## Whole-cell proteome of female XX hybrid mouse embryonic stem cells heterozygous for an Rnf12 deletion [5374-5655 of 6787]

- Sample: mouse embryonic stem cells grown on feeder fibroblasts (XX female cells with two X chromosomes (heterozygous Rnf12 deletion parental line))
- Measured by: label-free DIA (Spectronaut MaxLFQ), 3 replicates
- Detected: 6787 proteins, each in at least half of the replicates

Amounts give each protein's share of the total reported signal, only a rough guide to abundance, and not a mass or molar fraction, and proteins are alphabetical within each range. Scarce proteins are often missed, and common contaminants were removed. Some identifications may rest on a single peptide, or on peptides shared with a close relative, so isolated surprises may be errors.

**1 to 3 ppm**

| gene | accession | protein name |
| --- | --- | --- |
| 5730455P16Rik | Q9CYI0 | Protein Njmu-R1 |
| Abhd16a | Q9Z1Q2 | Phosphatidylserine lipase ABHD16A |
| Abr | Q5SSL4 | Active breakpoint cluster region-related protein |
| Abraxas2 | Q3TCJ1 | BRISC complex subunit Abraxas 2 |
| Acap2 | Q6ZQK5 | Arf-GAP with coiled-coil, ANK repeat and PH domain-containing protein 2 |
| Agpat3 | Q9D517 | 1-acyl-sn-glycerol-3-phosphate acyltransferase gamma |
| Aida | Q8C4Q6 | Axin interactor, dorsalization-associated protein |
| Aif1l | Q9EQX4 | Allograft inflammatory factor 1-like |
| Akap17b | A2A3V1 | A-kinase anchor protein 17B |
| Akr1b10 | D3Z494 | Isoform of G5E895, Aldo-keto reductase family 1, member B10 (aldose reductase) |
| Anapc10 | Q8K2H6 | Anaphase-promoting complex subunit 10 |
| Antkmt | Q501J2 | Adenine nucleotide translocase lysine N-methyltransferase |
| Apex2 | Q68G58 | DNA-(apurinic or apyrimidinic site) endonuclease 2 |
| Arfrp1 | Q8BXL7 | ADP-ribosylation factor-related protein 1 |
| Arhgap23 | Q69ZH9 | Rho GTPase-activating protein 23 |
| Arhgap35 | Q91YM2 | Rho GTPase-activating protein 35 |
| Arl6ip1 | Q9JKW0 | ADP-ribosylation factor-like protein 6-interacting protein 1 |
| Armh3 | Q6PD19 | Armadillo-like helical domain-containing protein 3 |
| Asrgl1 | Q8C0M9 | Isoaspartyl peptidase/L-asparaginase |
| Atg4b | Q8BGE6 | Cysteine protease ATG4B |
| Atp12a | Q9Z1W8 | Potassium-transporting ATPase alpha chain 2 |
| B4galnt2 | Q09199 | Beta-1,4 N-acetylgalactosaminyltransferase 2 |
| B4galnt4 | Q766D5 | N-acetyl-beta-glucosaminyl-glycoprotein 4-beta-N-acetylgalactosaminyltransferase 1 |
| Bcl2l11 | O54918 | Bcl-2-like protein 11 |
| Bicd2 | Q921C5 | Protein bicaudal D homolog 2 |
| Bltp2 | Q5SYL3 | Bridge-like lipid transfer protein family member 2 |
| Bnip3 | O55003 | BCL2/adenovirus E1B 19 kDa protein-interacting protein 3 |
| Ccdc126 | Q8BIS8 | Coiled-coil domain-containing protein 126 |
| Ccdc97 | Q9DBT3 | Coiled-coil domain-containing protein 97 |
| Ccp110 | Q7TSH4 | Centriolar coiled-coil protein of 110 kDa |
| Cdc42se2 | Q8BGH7 | CDC42 small effector protein 2 |
| Cend1 | Q9JKC6 | Cell cycle exit and neuronal differentiation protein 1 |
| Cenpx | Q8C4X1 | Centromere protein X |
| Cercam | A3KGW5 | Inactive glycosyltransferase 25 family member 3 |
| Chek2 | Q9Z265 | Serine/threonine-protein kinase Chk2 |
| Ciao2a | Q9DCL2 | Cytosolic iron-sulfur assembly component 2A |
| Cib1 | Q9Z0F4 | Calcium and integrin-binding protein 1 |
| Clk2 | O35491 | Dual specificity protein kinase CLK2 |
| Cntfr | O88507 | Ciliary neurotrophic factor receptor subunit alpha |
| Commd3 | Q63829 | COMM domain-containing protein 3 |
| Commd4 | Q9CQ02 | COMM domain-containing protein 4 |
| Commd6 | Q3V4B5 | COMM domain-containing protein 6 |
| Commd8 | Q9CZG3 | COMM domain-containing protein 8 |
| Coro1a | O89053 | Coronin-1A |
| Cpped1 | Q8BFS6 | Serine/threonine-protein phosphatase CPPED1 |
| Crip1 | P63254 | Cysteine-rich protein 1 |
| Csnk1g1 | Q8BTH8 | Casein kinase I isoform gamma-1 |
| Cyria | Q8BHZ0 | CYFIP-related Rac1 interactor A |
| Cystm1 | Q8K353 | Cysteine-rich and transmembrane domain-containing protein 1 |
| Dapk3 | O54784 | Death-associated protein kinase 3 |
| Dcaf4 | A0A1Y7VNZ0 | DDB1 and CUL4-associated factor 4 |
| Dclk2 | Q6PGN3 | Serine/threonine-protein kinase DCLK2 |
| Desi2 | Q9D291 | Deubiquitinase DESI2 |
| Dffa | O54786 | DNA fragmentation factor subunit alpha |
| Dhrs7 | Q9CXR1 | Dehydrogenase/reductase SDR family member 7 |
| Dpcd | Q8BPA8 | Protein DPCD |
| Dtd1 | Q9DD18 | D-aminoacyl-tRNA deacylase 1 |
| Eif4ebp2 | P70445 | Eukaryotic translation initiation factor 4E-binding protein 2 |
| ENSEMBL:ENSBTAP00000034412 | ENSEMBL:ENSBTAP00000034412 | (Bos taurus) similar to C4b-binding protein alpha chain |
| Erbin | Q80TH2 | Erbin |
| Ercc1 | P07903 | DNA excision repair protein ERCC-1 |
| Ethe1 | Q9DCM0 | Persulfide dioxygenase ETHE1, mitochondrial |
| Etv6 | P97360 | Transcription factor ETV6 |
| Fam111a | Q9D2L9 | Serine protease FAM111A |
| Fam177a1 | Q8BR63 | Protein FAM177A1 |
| Fam185a | Q7TPD2 | Protein FAM185A |
| Fam193a | M0QWZ1 | Isoform of Q8CGI1, Protein FAM193A |
| Fam234b | Q8BYI8 | Protein FAM234B |
| Fanca | Q9JL70 | Fanconi anemia group A protein homolog |
| Fastkd1 | Q6DI86 | FAST kinase domain-containing protein 1, mitochondrial |
| Fbxl18 | E9PYR1 | F-box and leucine-rich repeat protein 18 |
| Fbxw11 | Q5SRY7 | F-box/WD repeat-containing protein 11 |
| Fem1b | Q9Z2G0 | Protein fem-1 homolog B |
| Firrm | Q3TQQ9 | FIGNL1-interacting regulator of recombination and mitosis |
| Fkbp7 | O54998 | Peptidyl-prolyl cis-trans isomerase FKBP7 |
| Fmc1 | Q9CR13 | Protein FMC1 homolog |
| Ftsj1 | Q8CBC7 | tRNA (cytidine(32)/guanosine(34)-2'-O)-methyltransferase |
| Fzr1 | Q9R1K5 | Fizzy-related protein homolog |
| G2e3 | Q5RJY2 | G2/M phase-specific E3 ubiquitin-protein ligase |
| G6pc3 | Q6NSQ9 | Glucose-6-phosphatase 3 |
| Galc | P54818 | Galactocerebrosidase |
| Gga1 | Q8R0H9 | ADP-ribosylation factor-binding protein GGA1 |
| Ggcx | Q9QYC7 | Vitamin K-dependent gamma-carboxylase |
| Glt8d1 | Q6NSU3 | Glycosyltransferase 8 domain-containing protein 1 |
| Gm49510 | A0A2R8W6I7 | Gm49510 readthrough, Predicted gene, 49510 |
| Gnpda2 | Q9CRC9 | Glucosamine-6-phosphate deaminase 2 |
| Gorab | Q8BRM2 | RAB6-interacting golgin |
| Gpalpp1 | Q69ZC8 | GPALPP motifs-containing protein 1 |
| Grhl2 | Q8K5C0 | Grainyhead-like protein 2 homolog |
| Gtpbp8 | Q9CY28 | GTP-binding protein 8 |
| Gvin1 | Q80SU7 | Interferon-induced very large GTPase 1 |
| Gyg1 | Q9R062 | Glycogenin-1 |
| Haspin | Q9Z0R0 | Serine/threonine-protein kinase haspin |
| Hdac3 | O88895 | Histone deacetylase 3 |
| Hectd3 | Q3U487 | E3 ubiquitin-protein ligase HECTD3 |
| Hmg20b | Q9Z104 | SWI/SNF-related matrix-associated actin-dependent regulator of chromatin subfamily E member 1-related |
| Hras | Q61411 | GTPase HRas |
| Hsf2bp | Q9D4G2 | Heat shock factor 2-binding protein |
| Htra1 | Q9R118 | Serine protease HTRA1 |
| Ikbkg | O88522 | NF-kappa-B essential modulator |
| Il6st | Q00560 | Interleukin-6 receptor subunit beta |
| Ilvbl | Q8BU33 | 2-hydroxyacyl-CoA lyase 2 |
| Itgb3 | O54890 | Integrin beta-3 |
| Itpripl2 | Q3UV16 | Inositol 1,4,5-trisphosphate receptor-interacting protein-like 2 |
| Jam3 | Q9D8B7 | Junctional adhesion molecule C |
| Kbtbd8 | Q3UQV5 | Kelch repeat and BTB domain-containing protein 8 |
| Kct2 | Q8K201 | Keratinocyte-associated transmembrane protein 2 |
| Kctd17 | E0CYQ0 | Potassium channel tetramerisation domain-containing 17 |
| Kdm4b | Q91VY5 | Lysine-specific demethylase 4B |
| Kmt5c | Q6Q783 | Histone-lysine N-methyltransferase KMT5C |
| Knstrn | Q9D9Z1 | Small kinetochore-associated protein |
| Lad1 | P57016 | Ladinin-1 |
| Lamtor4 | Q8CF66 | Ragulator complex protein LAMTOR4 |
| Lifr | P42703 | Leukemia inhibitory factor receptor |
| Lpgat1 | Q91YX5 | Acyl-CoA:lysophosphatidylglycerol acyltransferase 1 |
| Lrch1 | P62046 | Leucine-rich repeat and calponin homology domain-containing protein 1 |
| Lrrc8c | Q8R502 | Volume-regulated anion channel subunit LRRC8C |
| Lyrm7 | Q9DA03 | Complex III assembly factor LYRM7 |
| Mageh1 | Q9NWG9 | Melanoma-associated antigen H1 |
| Manbal | Q9D8X0 | Protein MANBAL |
| Map4k3 | Q99JP0 | Mitogen-activated protein kinase kinase kinase kinase 3 |
| Map7 | O88735 | Ensconsin |
| Map7d2 | A2AG50 | MAP7 domain-containing protein 2 |
| Med21 | Q9CQ39 | Mediator of RNA polymerase II transcription subunit 21 |
| Mettl15 | Q9DCL4 | 12S rRNA N(4)-cytidine methyltransferase METTL15 |
| Mettl26 | Q9DCS2 | Methyltransferase-like 26 |
| Mettl7a1 | A0A2R8VK72 | Isoform of Q8C6B0, Methyltransferase-like 7A1 |
| Mib1 | Q80SY4 | E3 ubiquitin-protein ligase MIB1 |
| Mical2 | Q8BML1 | [F-actin]-monooxygenase MICAL2 |
| Micos10 | Q7TNS2 | MICOS complex subunit Mic10 |
| Mif4gd | Q3UBZ5 | MIF4G domain-containing protein |
| Mindy1 | Q76LS9 | Ubiquitin carboxyl-terminal hydrolase MINDY-1 |
| Mitd1 | Q8VDV8 | MIT domain-containing protein 1 |
| Mmp11 | Q02853 | Stromelysin-3 |
| Mnd1 | Q8K396 | Meiotic nuclear division protein 1 homolog |
| Mrm2 | Q9CPY0 | rRNA methyltransferase 2, mitochondrial |
| Msh3 | A0A087WQ16 | Isoform of P13705, DNA mismatch repair protein |
| Mtatp6 | P00848 | ATP synthase F(0) complex subunit a |
| Mvb12a | Q78HU3 | Multivesicular body subunit 12A |
| Myo19 | Q5SV80 | Unconventional myosin-XIX |
| Myo6 | Q64331 | Unconventional myosin-VI |
| Nckipsd | Q9ESJ4 | NCK-interacting protein with SH3 domain |
| Ndor1 | A2AI05 | NADPH-dependent diflavin oxidoreductase 1 |
| Nek9 | Q8K1R7 | Serine/threonine-protein kinase Nek9 |
| Neo1 | P97798 | Neogenin |
| Nfe2l2 | Q60795 | Nuclear factor erythroid 2-related factor 2 |
| Nfkb2 | Q9WTK5 | Nuclear factor NF-kappa-B p100 subunit |
| Nodal | P43021 | Nodal |
| Npc1 | O35604 | NPC intracellular cholesterol transporter 1 |
| Ntan1 | Q64311 | Protein N-terminal asparagine amidohydrolase |
| Nudt17 | Q9CWD3 | m7GpppN-mRNA hydrolase NUDT17 |
| Nudt9 | Q8BVU5 | ADP-ribose pyrophosphatase, mitochondrial |
| Ocln | Q61146 | Occludin |
| Ormdl3 | Q9CPZ6 | ORM1-like protein 3 |
| Osbpl2 | Q8BX94 | Oxysterol-binding protein-related protein 2 |
| P10404 | P10404 | MLV-related proviral Env polyprotein |
| Pacsin3 | Q99JB8 | Protein kinase C and casein kinase II substrate protein 3 |
| Pank2 | Q7M753 | Pantothenate kinase 2, mitochondrial |
| Pank4 | Q80YV4 | 4'-phosphopantetheine phosphatase |
| Papss1 | Q60967 | Bifunctional 3'-phosphoadenosine 5'-phosphosulfate synthase 1 |
| Parva | Q9EPC1 | Alpha-parvin |
| Pdf | S4R2K0 | Peptide deformylase, mitochondrial |
| Pet100 | P0DJE0 | Protein PET100 homolog, mitochondrial |
| Pfn3 | Q9DAD6 | Profilin-3 |
| Phldb1 | Q6PDH0 | Pleckstrin homology-like domain family B member 1 |
| Phldb2 | Q8K1N2 | Pleckstrin homology-like domain family B member 2 |
| Phyh | O35386 | Phytanoyl-CoA dioxygenase, peroxisomal |
| Pla2g6 | P97819 | 85/88 kDa calcium-independent phospholipase A2 |
| Podxl | Q9R0M4 | Podocalyxin |
| Pot1 | Q91WC1 | Protection of telomeres protein 1 |
| Prdm5 | Q9CXE0 | PR domain zinc finger protein 5 |
| Prkab1 | Q9R078 | 5'-AMP-activated protein kinase subunit beta-1 |
| Psmc3ip | O35047 | Homologous-pairing protein 2 homolog |
| Ptprm | P28828 | Receptor-type tyrosine-protein phosphatase mu |
| Q91V76 | Q91V76 | Ester hydrolase C11orf54 homolog |
| Q91WD4 | Q91WD4 | UPF0415 protein C7orf25 homolog |
| Qpctl | Q8BH73 | Glutaminyl-peptide cyclotransferase-like protein |
| Rab12 | P35283 | Ras-related protein Rab-12 |
| Rabepk | Q8VCH5 | Rab9 effector protein with kelch motifs |
| Rabggtb | P53612 | Geranylgeranyl transferase type-2 subunit beta |
| Ralb | Q9JIW9 | Ras-related protein Ral-B |
| Rbm4 | Q8C7Q4 | RNA-binding protein 4 |
| Rc3h1 | Q4VGL6 | Roquin-1 |
| Recql4 | Q75NR7 | ATP-dependent DNA helicase Q4 |
| Rere | Q80TZ9 | Arginine-glutamic acid dipeptide repeats protein |
| Rnf145 | Q5SWK7 | RING finger protein 145 |
| Rnf220 | Q6PDX6 | E3 ubiquitin-protein ligase Rnf220 |
| Rnf25 | Q9QZR0 | E3 ubiquitin-protein ligase RNF25 |
| Rps6ka6 | Q7TPS0 | Ribosomal protein S6 kinase alpha-6 |
| Rtn1 | Q7M6W1 | Isoform of Q8K0T0, Reticulon |
| S1pr2 | P52592 | Sphingosine 1-phosphate receptor 2 |
| Sall2 | Q9QX96 | Sal-like protein 2 |
| Scamp2 | Q9ERN0 | Secretory carrier-associated membrane protein 2 |
| Scly | Q9JLI6 | Selenocysteine lyase |
| Scoc | Q78YZ6 | Short coiled-coil protein |
| Sdhaf1 | Q3U276 | Succinate dehydrogenase assembly factor 1, mitochondrial |
| Sec14l1 | A8Y5H7 | SEC14-like protein 1 |
| Sema4d | O09126 | Semaphorin-4D |
| Sephs2 | P97364 | Selenide, water dikinase 2 |
| Sh2b1 | Q91ZM2 | SH2B adapter protein 1 |
| Sh3kbp1 | Q8R550 | SH3 domain-containing kinase-binding protein 1 |
| Shoc2 | O88520 | Leucine-rich repeat protein SHOC-2 |
| Simc1 | E9Q6E9 | SUMO-interacting motif-containing protein 1 |
| Ska2 | Q9CR46 | SKA complex subunit 2 |
| Slc12a6 | Q924N4 | Solute carrier family 12 member 6 |
| Slc25a25 | A2ASZ8 | Mitochondrial adenyl nucleotide antiporter SLC25A25 |
| Slc25a28 | Q8R0Z5 | Mitoferrin-2 |
| Slc25a30 | Q9CR58 | Kidney mitochondrial carrier protein 1 |
| Slc30a7 | Q9JKN1 | Zinc transporter 7 |
| Slc35f6 | Q8VE96 | Solute carrier family 35 member F6 |
| Slc39a1 | Q9QZ03 | Zinc transporter ZIP1 |
| Smyd2 | Q8R5A0 | N-lysine methyltransferase SMYD2 |
| Snapin | Q9Z266 | SNARE-associated protein Snapin |
| Snrnp35 | Q9D384 | U11/U12 small nuclear ribonucleoprotein 35 kDa protein |
| Snx16 | Q8C080 | Sorting nexin-16 |
| Spart | Q8R1X6 | Spartin |
| Sphk2 | Q9JIA7 | Sphingosine kinase 2 |
| Stau2 | Q8CJ67 | Double-stranded RNA-binding protein Staufen homolog 2 |
| Stxbp1 | O08599 | Syntaxin-binding protein 1 |
| Sulf2 | Q8CFG0 | Extracellular sulfatase Sulf-2 |
| Supt3 | Q8BVY4 | Isoform of Q8BVY4, SPT3, SAGA and STAGA complex component |
| Taf1d | Q9D4V4 | TATA box-binding protein-associated factor RNA polymerase I subunit D |
| Taf4b | G5E8Z2 | Transcription initiation factor TFIID subunit 4B |
| Tars3 | Q8BLY2 | Threonine--tRNA ligase 2, cytoplasmic |
| Tbc1d1 | Q60949 | TBC1 domain family member 1 |
| Tbc1d4 | Q8BYJ6 | TBC1 domain family member 4 |
| Telo2 | Q9DC40 | Telomere length regulation protein TEL2 homolog |
| Tex2 | Q6ZPJ0 | Testis-expressed protein 2 |
| Tgfbr1 | Q64729 | TGF-beta receptor type-1 |
| Thnsl1 | Q8BH55 | Threonine synthase-like 1 |
| Timp1 | P12032 | Metalloproteinase inhibitor 1 |
| Tjap1 | Q9DCD5 | Tight junction-associated protein 1 |
| Tmed3 | Q78IS1 | Transmembrane emp24 domain-containing protein 3 |
| Tmeff1 | Q6PFE7 | Tomoregulin-1 |
| Tmem106b | Q80X71 | Transmembrane protein 106B |
| Tmem164 | Q6PHN7 | Transmembrane protein 164 |
| Tmem18 | Q3TUD9 | Transmembrane protein 18 |
| Tmem185a/Tmem185b | A2AF53 | Transmembrane protein 185A |
| Tmem208 | Q9CR96 | Transmembrane protein 208 |
| Tmem263 | Q9DAM7 | Transmembrane protein 263 |
| Tnrc6a | A0A0U1RQ65 | Isoform of Q3UHK8, Trinucleotide repeat-containing gene 6A protein |
| Tppp3 | Q9CRB6 | Tubulin polymerization-promoting protein family member 3 |
| Traip | Q8VIG6 | E3 ubiquitin-protein ligase TRAIP |
| Trappc11 | B2RXC1 | Trafficking protein particle complex subunit 11 |
| Trappc12 | Q8K2L8 | Trafficking protein particle complex subunit 12 |
| Trim26 | Q99PN3 | Tripartite motif-containing protein 26 |
| Trmu | Q9DAT5 | Mitochondrial tRNA-specific 2-thiouridylase 1 |
| Tro | E9Q098 | Isoform of Q6DIC6, Trophinin |
| Tssc4 | Q9JHE7 | U5 small nuclear ribonucleoprotein TSSC4 |
| Ttc12 | Q8BW49 | Tetratricopeptide repeat protein 12 |
| Ttc19 | Q8CC21 | Tetratricopeptide repeat protein 19, mitochondrial |
| Ttc9c | Q810A3 | Tetratricopeptide repeat protein 9C |
| Tvp23b | Q9D8T4 | Golgi apparatus membrane protein TVP23 homolog B |
| Twsg1 | Q9EP52 | Twisted gastrulation protein homolog 1 |
| Uap1 | Q91YN5 | UDP-N-acetylhexosamine pyrophosphorylase |
| Ubr1 | O70481 | E3 ubiquitin-protein ligase UBR1 |
| Uevld | Q3U1V6 | Ubiquitin-conjugating enzyme E2 variant 3 |
| Ugp2 | Q91ZJ5 | UTP--glucose-1-phosphate uridylyltransferase |
| Usp11 | Q99K46 | Ubiquitin carboxyl-terminal hydrolase 11 |
| Usp37 | Q8C0R0 | Ubiquitin carboxyl-terminal hydrolase 37 |
| Usp38 | Q8BW70 | Ubiquitin carboxyl-terminal hydrolase 38 |
| Vps13b | Q80TY5 | Intermembrane lipid transfer protein VPS13B |
| Vps26c | O35075 | Vacuolar protein sorting-associated protein 26C |
| Vps50 | Q8CI71 | Syndetin |
| Vrtn | Q3SYK4 | Vertnin |
| Vti1a | O89116 | Vesicle transport through interaction with t-SNAREs homolog 1A |
| Wdr47 | Q8CGF6 | WD repeat-containing protein 47 |
| Wdr73 | Q9CWR1 | Integrator complex assembly factor WDR73 |
| Wipf2 | Q6PEV3 | WAS/WASL-interacting protein family member 2 |
| Zbtb21 | E9Q3R9 | Isoform of E9Q444, Zinc finger and BTB domain-containing 21 |
| Zdhhc5 | Q8VDZ4 | Palmitoyltransferase ZDHHC5 |
| Zfp280b | Q505F4 | Zinc finger protein 280B |
| Zfp597 | E9Q6S0 | Zinc finger protein 597 |
| Zfp998 | K7N769 | Zinc finger protein 998 |
| Zfyve1 | Q810J8 | Zinc finger FYVE domain-containing protein 1 |
| Zmat3 | O54836 | Zinc finger matrin-type protein 3 |
| Zmat5 | Q9CQR5 | Zinc finger matrin-type protein 5 |
| Znf148 | Q61624 | Zinc finger protein 148 |
| Znf771 | Q8BJ90 | Zinc finger protein 771 |
| Znhit2 | Q9QY66 | Zinc finger HIT domain-containing protein 2 |
| Znhit3 | Q9CQK1 | Zinc finger HIT domain-containing protein 3 |
| Zscan26 | Q5RJ54 | Zinc finger and SCAN domain-containing protein 26 |